## Negative-mode metabolite profile of sting-nematode-infested roots of African bermudagrass line AB33

Plants of the moderately tolerant African bermudagrass (Cynodon transvaalensis) line AB33 were grown in sand and inoculated with sting nematodes (Belonolaimus longicaudatus), ectoparasites that puncture root cells from outside and can stunt root growth. After about three months the roots were rinsed, freeze-dried and profiled by untargeted reversed-phase LC-MS in negative ion mode.

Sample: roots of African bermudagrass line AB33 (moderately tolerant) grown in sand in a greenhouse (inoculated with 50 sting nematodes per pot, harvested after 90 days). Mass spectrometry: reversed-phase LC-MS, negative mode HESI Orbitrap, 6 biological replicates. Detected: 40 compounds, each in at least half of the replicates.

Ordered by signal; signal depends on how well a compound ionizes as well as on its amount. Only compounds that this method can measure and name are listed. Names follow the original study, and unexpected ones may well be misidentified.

1. Citric acid
2. Malic acid
3. Disaccharide
4. Linoleic acid
5. Hexose
6. Benzoic acid
7. Gluconic acid or Gulonolactone
8. 6-Phosphogluconic acid
9. Aspartic acid
10. Succinic acid
11. Asparagine
12. Glyceraldehyde or Lactic acid
13. 2,4-Dihydroxyacetophenone
14. Glucuronic acid or Glucuronolactone or Galacturonic acid
15. Uridine
16. Glycolic acid
17. Glyceraldehyde
18. Inosine
19. Glucaric acid
20. Pyroglutamic acid or 4-Oxoproline
21. 2-Oxoglutaric acid
22. Glyceric acid
23. Malonic acid
24. Guanosine
25. 2-Phosphoglyceric acid
26. Tartaric acid
27. Fumaric acid
28. 3-(4-Hydroxyphenyl)lactic acid
29. Quinic acid
30. Raffinose
31. Ferulic acid
32. 3-Hydroxyphenylacetic acid
33. Pentose
34. 3,4-Dihydroxyphenylacetic acid
35. Adenine
36. 2,5-Dihydroxybenzoic acid
37. ADP
38. Protocatechuic acid
39. 2,3-Dihydroxybenzoic acid
40. Cysteic acid

Citric and malic acid lead the list, followed by a disaccharide that is probably sucrose and a hexose. Signal strength also depends on ionization, so ranks should not be read as concentrations.